**Vitis vinifera VIT_08s0056g01570, 5-methyltetrahydropteroyltriglutamate--homocysteine S-methyltransferase [F6HMN8]**

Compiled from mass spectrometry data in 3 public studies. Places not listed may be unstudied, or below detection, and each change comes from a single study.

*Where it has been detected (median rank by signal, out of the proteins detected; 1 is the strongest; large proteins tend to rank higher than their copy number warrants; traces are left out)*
leaf petiole (Vitis vinifera with Grapevine red blotch virus)	no. 71 of 4000 (1 study)
berry mesocarp	no. 44 of 1400 (1 study)
berry skin (Vitis vinifera with Vitis berlandieri with Vitis riparia)	no. 38 of 1000 (1 study)
berry skin	no. 49 of 1000 (1 study)
leaf petiole	no. 100 of 3900 (1 study)
young leaf (Vitis vinifera with Grapevine red blotch virus)	no. 120 of 2400 (1 study)
berry skin (Vitis vinifera with Vitis labrusca)	no. 77 of 820 (1 study)
young leaf	no. 130 of 2400 (1 study)
leaf (Vitis vinifera with Grapevine red blotch virus)	no. 210 of 3000 (1 study)
leaf	no. 300 of 2900 (1 study)

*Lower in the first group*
berry mesocarp of Niagara Rosada grapevine | post-veraison vs pre-veraison | 2.2× (n=3)